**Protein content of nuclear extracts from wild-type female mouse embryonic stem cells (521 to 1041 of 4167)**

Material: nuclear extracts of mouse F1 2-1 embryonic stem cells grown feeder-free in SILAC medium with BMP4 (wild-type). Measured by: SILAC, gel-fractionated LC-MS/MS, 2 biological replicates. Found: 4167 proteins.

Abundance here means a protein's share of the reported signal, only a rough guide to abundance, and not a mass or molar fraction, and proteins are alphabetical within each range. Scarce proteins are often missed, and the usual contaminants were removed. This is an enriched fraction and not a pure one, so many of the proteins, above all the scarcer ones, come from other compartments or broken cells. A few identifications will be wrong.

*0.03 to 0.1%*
gene	usual_location
Bzw2	cytoplasm
Copb1	cytoplasm and Golgi
Coro1c	cell membrane and cell projection
Eif1	cytoplasm
Eif1ax	cytoplasm
Elp1	cytoplasm and nucleus
Etf1	cytoplasm
Hdgf	nucleus and cytoplasm
Hnrnpr	
Lsm7	nucleus
Ncapg	
Nip7	nucleus and nucleolus
Ola1	cytoplasm and nucleus
Pfkl	cytoplasm
Pola1	nucleus and cytoplasm
Psma3	cytoplasm and nucleus
Psmc2	cytoplasm
Psmc5	cytoplasm and nucleus
Psmd6	
Septin2	cytoplasm and cytoskeleton
Smc4	nucleus and cytoplasm
Snrpb2	nucleus
Sod2	mitochondrion
Sugt1	cytoplasm and nucleus
Tex10	nucleus and nucleolus
U2surp	nucleus

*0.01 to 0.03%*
symbol	usual_location
Abcf2	
Acaca	cytoplasm and cytosol
Acadm	mitochondrion
Aco2	mitochondrion
Acp1	cytoplasm
Acp6	mitochondrion
Actr2	cytoplasm and cytoskeleton
Adsl	
Adss2	cytoplasm and mitochondrion
Ahctf1	chromosome and centromere
Aimp1	nucleus and cytoplasm
Aimp2	cytoplasm and cytosol
Ak1	cytoplasm
Akr1a1	cytoplasm and cytosol
Aldh9a1	cytoplasm and cytosol
Alpl	cell membrane and extracellular vesicle membrane
Anln	nucleus and cytoplasm
Ap1b1	cytoplasmic vesicle and clathrin-coated vesicle membrane
Ap2a2	cell membrane and membrane
Ap2b1	cell membrane and membrane
Arcn1	cytoplasm and Golgi
Arid1a	nucleus
Arpc4	cytoplasm and cytoskeleton
Arpc5	cytoplasm and cytoskeleton
Ash2l	nucleus
Atp1a1	cell membrane and basolateral cell membrane
Atp2a2	endoplasmic reticulum and sarcoplasmic reticulum membrane
Atp6v1a	cytoplasm and cytosol
Atp6v1e1	apical cell membrane and cytoplasmic vesicle
Atrx	nucleus and chromosome
Atxn10	cytoplasm and perinuclear region
Bag6	cytoplasm and cytosol
Banf1	nucleus and chromosome
Bax	mitochondrion and cytoplasm
Bcat1	cytoplasm
Bclaf1	cytoplasm and nucleus
Blmh	cytoplasm and cytoplasmic granule
Bpnt1	
Brd2	nucleus and chromosome
Brd3	nucleus and chromosome
Brd4	nucleus and chromosome
Brix1	nucleus and nucleolus
Btf3l4	
Bub3	nucleus and chromosome
Cab39	cytoplasm
Capza1	cytoplasm and cytoskeleton
Capza2	
Cars1	cytoplasm
Cbr1	cytoplasm
Cbx1	nucleus
Cbx3	nucleus
Ccar1	cytoplasm and perinuclear region
Ccnb1	cytoplasm and nucleus
Cdc42	cell membrane and midbody
Cdc5l	nucleus and cytoplasm
Cdk2	cytoplasm and cytoskeleton
Cebpz	nucleus
Cirbp	nucleus and nucleoplasm
Clic1	nucleus and cytoplasm
Clic4	cytoplasm and cytoskeleton
Cluh	cytoplasm and cytoplasmic granule
Cndp2	cytoplasm
Cnpy2	endoplasmic reticulum
Cntrl	cytoplasm and cytoskeleton
Col18a1	secreted and extracellular space
Copb2	cytoplasm and cytosol
Cope	cytoplasm and Golgi
Copg1	cytoplasm and cytosol
Cops2	cytoplasm and nucleus
Cops3	cytoplasm and nucleus
Cops4	cytoplasm and nucleus
Cops7a	cytoplasm and nucleus
Cops8	cytoplasm and nucleus
Copz1	cytoplasm and Golgi
Cpsf1	nucleus and nucleoplasm
Cpsf2	nucleus
Cpsf7	nucleus and cytoplasm
Csde1	cytoplasm and stress granule
Csnk1a1	cytoplasm and cytoskeleton
Csnk2a2	nucleus and cytoplasm
Csnk2b	nucleus
Cstf2	nucleus
Cstf3	nucleus
Ctbp2	nucleus and synapse
Ctcf	nucleus and nucleoplasm
Cth	cytoplasm
Ctnna1	cytoplasm and cytoskeleton
Ctps1	cytoplasm and cytosol
Ctsb	lysosome and melanosome
Ctsd	lysosome and melanosome
Cul5	nucleus
Cyfip1	cytoplasm and perinuclear region
Dazap1	cytoplasm and nucleus
Ddt	cytoplasm
Ddx23	
Ddx42	cytoplasm and nucleus
Ddx46	nucleus and cajal body
Ddx47	nucleus and nucleolus
Ddx6	cytoplasm and p-body
Dhfr	mitochondrion and cytoplasm
Dhx36	nucleus and cytoplasm
Diaph1	cell membrane and cell projection
Dido1	cytoplasm and nucleus
Dis3	cytoplasm and nucleus
Dnaja1	membrane and cytoplasm
Dnaja2	membrane
Dnajc13	
Dnajc2	nucleus and cytoplasm
Dnajc7	cytoplasm and nucleus
Dnm1l	cytoplasm and cytosol
Dnmt1	nucleus and cytoplasm
Dock6	cytoplasm and perinuclear region
Dpy30	nucleus and Golgi
Dtymk	
Dusp9	
Dync1li1	cytoplasm and chromosome
Dynll1	cytoplasm and cytoskeleton
Dynlt1	Golgi and cytoplasm
Echdc2	mitochondrion
Echs1	mitochondrion
Ecpas	endoplasmic reticulum and endosome
Edc4	cytoplasm and p-body
Ehd1	recycling endosome membrane and early endosome membrane
Eif2b1	cytoplasm and cytosol
Eif3g	cytoplasm and nucleus
Eif3h	cytoplasm
Eif3i	cytoplasm
Eif4b	
Eif4e	cytoplasm and p-body
Eif4g2	
Eif6	cytoplasm and nucleus
Elob	nucleus
Eloc	nucleus
Enah	cytoplasm and cytoskeleton
Eppk1	cytoplasm and cytoskeleton
Ercc6l	chromosome and centromere
Erh	nucleus
Erp29	endoplasmic reticulum and melanosome
Esd	cytoplasm and cytoplasmic vesicle
Etfb	mitochondrion
Exosc2	cytoplasm and nucleus
Fabp3	cytoplasm
Fam50a	nucleus
Fen1	nucleus and nucleolus
Fermt2	cytoplasm and cell cortex
Fh	mitochondrion and cytoplasm
Fis1	mitochondrion and peroxisome
Fkbp2	endoplasmic reticulum
Fn1	secreted and extracellular space
G6pdx	cytoplasm and cytosol
Gar1	nucleus and nucleolus
Gemin5	nucleus and nucleoplasm
Get3	cytoplasm and endoplasmic reticulum
Gfpt2	
Gldc	mitochondrion
Glo1	
Glod4	mitochondrion
Glyr1	nucleus and chromosome
Gnl3	nucleus and nucleolus
Gnpda1	cytoplasm
Gnpnat1	Golgi and endosome membrane
Grpel1	mitochondrion
Grwd1	nucleus and nucleolus
Gspt1	
Gstm1	cytoplasm
Gtf2i	cytoplasm and nucleus
Gtf3c1	nucleus
H2az2/H2az1	nucleus and chromosome
Hat1	nucleus and mitochondrion
Hcfc1	nucleus and cytoplasm
Hells	nucleus
Hexb	lysosome and cytoplasmic vesicle
Hint1	cytoplasm and nucleus
Hist2h2aa1/H2ac20	nucleus and chromosome
Hk1	mitochondrion and cytoplasm
Hmga1	nucleus and chromosome
Hmgb3	nucleus and chromosome
Hmgcs1	cytoplasm
Hnrnph2	nucleus and nucleoplasm
Hsd17b14	cytoplasm
Hspg2	
Ide	cytoplasm and cytosol
Idh1	cytoplasm and cytosol
Idi1	peroxisome
Igf2bp3	nucleus and cytoplasm
Ints1	nucleus
Ints3	nucleus and cytoplasm
Ipo11	cytoplasm and nucleus
Ipo4	cytoplasm and nucleus
Itpa	cytoplasm
Kdm1a	nucleus and chromosome
Khdrbs1	nucleus and cytoplasm
Kif11	cytoplasm and cytoskeleton
Kif20b	nucleus and cytoplasm
Kif2c	cytoplasm and cytoskeleton
Kif4	nucleus and chromosome
Kif5b	cytoplasm and cytoskeleton
Kntc1	cytoplasm and nucleus
Kpna3	cytoplasm and nucleus
Kpna4	cytoplasm and nucleus
Lama5	secreted and extracellular space
Lamb1	secreted and extracellular space
Lamc1	secreted and extracellular space
Larp1	cytoplasm and cytoplasmic granule
Las1l	nucleus and nucleolus
Ldhb	cytoplasm and mitochondrion
Lgals3	cytoplasm and nucleus
Lin28a	cytoplasm and rough endoplasmic reticulum
LRWD1	nucleus and chromosome
Lsm2	nucleus
Lsm3	nucleus
Lsm8	nucleus
Lta4h	cytoplasm
Luc7l	
Lyar	nucleus and nucleolus
Magoh	nucleus and cytoplasm
Mak16	nucleus and nucleolus
Manf	secreted and endoplasmic reticulum
Map1b	cytoplasm and cytoskeleton
Mapk1	cytoplasm and cytoskeleton
Mapre1	cytoplasm and cytoskeleton
Mars1	cytoplasm and cytosol
Mat2a	
Mat2b	
Mbd3	nucleus and chromosome
Mcts1	cytoplasm
Mix23	
Mki67	chromosome and nucleus
Morf4l1	nucleus
Mov10	cytoplasm and p-body
Mri1	cytoplasm and nucleus
Mrto4	nucleus and nucleolus
Mtap	cytoplasm and nucleus
Mthfd1l	mitochondrion
Mtor	lysosome and endoplasmic reticulum
Myef2	nucleus
Myl12a	
Myl6	
Myo18a	Golgi and cytoplasm
Naa10	cytoplasm and nucleus
Naa15	cytoplasm and nucleus
Naa25	cytoplasm
Naa50	cytoplasm and nucleus
Nat10	nucleus and nucleolus
Nedd4l	cytoplasm and Golgi
Nedd8	nucleus
Nhp2	nucleus and nucleolus
Nit2	cytoplasm
Nmt1	cytoplasm and cytosol
Nol6	nucleus and nucleolus
Nop10	nucleus and nucleolus
Npepps	cytoplasm and cytosol
Nsf	cytoplasm
Nsfl1c	nucleus and Golgi
Nudt16l1	nucleus
Nup133	nucleus and nuclear pore complex
Nup155	nucleus and nuclear pore complex
Nup160	nucleus and nuclear pore complex
Nup188	nucleus and nuclear pore complex
Nup205	
Nup214	nucleus and nuclear pore complex
Nup85	nucleus and nuclear pore complex
Nup93	nucleus and nuclear pore complex
Nxf1	nucleus and nucleoplasm
Ogt	cytoplasm and nucleus
Orc1	nucleus
Orc2	nucleus
Orc3	nucleus and chromosome
Orc4	nucleus
Orc5	nucleus and chromosome
Osgep	cytoplasm and nucleus
Otub1	cytoplasm
Pabpn1	cytoplasm and nucleus
Pbdc1	
Pdhb	mitochondrion
Pds5a	nucleus
Pfdn2	nucleus and cytoplasm
Phgdh	
Plcb3	cytoplasm and membrane
Plec	cytoplasm and cytoskeleton
Plin3	lipid droplet and endosome membrane
Plod2	rough endoplasmic reticulum membrane
Pml	nucleus and nucleoplasm
Pmpca	mitochondrion
Pnkp	nucleus
Pno1	nucleus and nucleolus
Pola2	nucleus
Pold1	nucleus
Polr1b	nucleus and nucleolus
Polr1c	nucleus and cytoplasm
Polr2b	nucleus
Polr2e	nucleus and nucleolus
Pou5f1	cytoplasm and nucleus
Ppih	nucleus and cytoplasm
Ppp1cb	cytoplasm and nucleus
Ppp1cc	cytoplasm and nucleus
Ppp1r12a	cytoplasm and cytoskeleton
Ppp2cb	cytoplasm and nucleus
Ppp2r1b	
Ppp2r2a	
Ppp6r3	cytoplasm and nucleus
Prdx4	cytoplasm and endoplasmic reticulum
Prep	cytoplasm
Prmt5	cytoplasm and nucleus
Prp4k	nucleus and chromosome
Prpf40a	nucleus
Prpf6	nucleus and nucleoplasm
Prpsap1	
Psmb6	cytoplasm and nucleus
Psmb7	cytoplasm and nucleus
Psmc6	cytoplasm and nucleus
Psmd5	
Psmd8	
Psme1	
Psme2	
Psme3	nucleus and cytoplasm
Psme4	cytoplasm and cytosol
Pspc1	nucleus and nucleolus
Ptgr1	cytoplasm
Pycard	cytoplasm and inflammasome
Pycr2	cytoplasm and mitochondrion
Qars1	cytoplasm and cytosol
Qdpr	
Rab11b	recycling endosome membrane and cytoplasmic vesicle
Rab1a	Golgi and endoplasmic reticulum
Rab7a	cytoplasmic vesicle and phagosome membrane
Rad23b	nucleus and cytoplasm
Rangap1	cytoplasm and nucleus
Rbm17	nucleus
Rbm8a	nucleus and cytoplasm
Rbmxl1	nucleus
Rbpj	nucleus and cytoplasm
Rbpms2	cytoplasm and nucleus
Rdx	cell membrane and cytoplasm
Renbp	
Rfc5	nucleus
Rnf213	cytoplasm and cytosol
Rnps1	nucleus and cytoplasm
Rpa1	nucleus and pml body
Rpa3	nucleus
Rpl19	cytoplasm
Rpl22l1	
Rpl26	cytoplasm
Rpl29	cytoplasm
Rpl34	cytoplasm and cytosol
Rpl35	cytoplasm
Rpl35a	cytoplasm
Rpl36	cytoplasm and cytosol
Rpl37a	cytoplasm
Rpp30	nucleus and nucleolus
Rps20	cytoplasm
Rps27	cytoplasm and nucleus
Rps6ka1	nucleus and cytoplasm
Rrm1	cytoplasm
Rrm2	cytoplasm and nucleus
Rrp12	nucleus and nucleolus
Rsl1d1	nucleus and nucleolus
Rsu1	
Rtcb	nucleus and cytoplasm
S100a11	cytoplasm and nucleus
Sarnp	nucleus
Sars1	cytoplasm and nucleus
Sart3	nucleus and nucleoplasm
Sbds	cytoplasm and nucleus
Scpep1	secreted
Senp3	nucleus and nucleolus
Septin11	cytoplasm and cytoskeleton
Septin7	cytoplasm and chromosome
Septin9	cytoplasm and cytoskeleton
Serpinb6c	
Serpinh1	endoplasmic reticulum
Sf3a2	nucleus
Sf3a3	nucleus
Sf3b2	nucleus
Sf3b4	nucleus
Sf3b6	nucleus
Sfn	cytoplasm and nucleus
Shmt1	cytoplasm
Slc25a5	mitochondrion and membrane
Smarca5	nucleus and chromosome
Smarcb1	nucleus
Smarcd1	nucleus
Smc1a	nucleus and chromosome
Smc2	nucleus and cytoplasm
Smc3	nucleus and chromosome
Smchd1	chromosome
Sms	
Smu1	cytoplasm and nucleus
Snrnp40	nucleus
Snrpa	nucleus
Snrpb/Snrpn	cytoplasm and cytosol
Snrpf	cytoplasm and cytosol
Snu13	nucleus and nucleolus
Snw1	nucleus
Spr	
Sptbn2	
Srp68	cytoplasm and nucleus
Srrm1	nucleus
Srsf10	nucleus
Srsf5	nucleus
Srsf6	nucleus
Ssbp1	mitochondrion
Strap	cytoplasm and nucleus
Sympk	cytoplasm and cytoskeleton
Tbcb	cytoplasm and cytoskeleton
Tcerg1	nucleus
Tcof1	nucleus and nucleolus
Thada	
Thop1	cytoplasm
Thrap3	nucleus and nucleoplasm
Tigar	cytoplasm and nucleus
Tjp2	cell junction and adherens junction
Tmpo	nucleus and chromosome
Tomm34	cytoplasm and mitochondrion
Tp53bp1	nucleus and chromosome
Tpm3	cytoplasm and cytoskeleton
Tra2b	nucleus
Trap1	mitochondrion
Trrap	nucleus
Tsn	cytoplasm and nucleus
Tsnax	cytoplasm and perinuclear region
Tsr1	nucleus and nucleolus
Tuba4a	cytoplasm and cytoskeleton
Tufm	mitochondrion
Txn	nucleus and cytoplasm
Txndc17	cytoplasm
Txnl1	cytoplasm and nucleus
Txnrd1	cytoplasm
Uba6	
Ubap2l	nucleus and chromosome
Ube2d3/Ube2d2	cell membrane and endosome membrane
Ube2i	nucleus and cytoplasm
Ube2k	cytoplasm
Uchl3	cytoplasm
Uchl5	cytoplasm and nucleus
Upp1	
Urb2	
Usp10	cytoplasm and nucleus
Usp14	cytoplasm and cell membrane
Usp39	nucleus
Vat1	cytoplasm and mitochondrion
Vcl	cell membrane and cell junction
Vdac1	mitochondrion and cell membrane
Wars1	cytoplasm
Wdr5	nucleus
Wdr77	nucleus and cytoplasm
Wdr82	nucleus and chromosome
Xpnpep1	cytoplasm and cytosol
Xpo4	cytoplasm and nucleus
Xpo5	nucleus and cytoplasm
Xpo7	cytoplasm and nucleus
Xrcc5	nucleus and nucleolus
Xrcc6	nucleus and chromosome
Xrn2	nucleus and nucleolus
Yars1	cytoplasm and nucleus
Ylpm1	nucleus
Ywhah	cytoplasm
Zc3h15	cytoplasm and nucleus
Znf638	nucleus

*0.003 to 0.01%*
gene	usual_location
Acot9/Acot10	mitochondrion
Afdn	cell junction and adherens junction
Arf6	cytoplasm and cytosol
Atp6v1b2	apical cell membrane and melanosome
Canx	endoplasmic reticulum and mitochondrion
Cbr3	cytoplasm
Cdc37	cytoplasm
Chd8	nucleus
Cwc22	nucleus
Cyrib	membrane and mitochondrion
Dld	mitochondrion and nucleus
Eci1	mitochondrion
Eif2a	
Eif3j1	cytoplasm
Enoph1	cytoplasm and nucleus
Exosc4	cytoplasm and nucleus
Hspa14	cytoplasm and cytosol
Lrrc47	
Nrdc	mitochondrion and cell projection
Peg10	extracellular vesicle membrane and cytoplasm
Pir	nucleus and cytoplasm
Plaa	nucleus and cytoplasm
Prdx5	mitochondrion and cytoplasm
Prkdc	nucleus and nucleolus
Rcor2	nucleus
Rrp1b	nucleus and nucleolus
Sdha	mitochondrion
Sec31a	cytoplasm and cytoplasmic vesicle
Slc2a3	cell membrane and perikaryon
Srp14	cytoplasm
Srp54	nucleus and cytoplasm
Srsf7	nucleus and cytoplasm
St13	cytoplasm
Tsfm	mitochondrion
Ube4b	cytoplasm and nucleus
Yy1	nucleus and cytoplasm